**Danio rerio LOC103910030 3-ketoacyl-CoA thiolase, mitochondrial-like [A0A0G2KML7]**

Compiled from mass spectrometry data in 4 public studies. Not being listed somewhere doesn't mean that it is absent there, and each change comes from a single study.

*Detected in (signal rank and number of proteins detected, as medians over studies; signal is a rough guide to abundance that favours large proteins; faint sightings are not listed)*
  embryo  #860 of 7700 (1 study)
  heart atrium  #520 of 830 (1 study)
  liver  #2100 of 5200 (1 study)
  larva  #3700 of 6000 (1 study)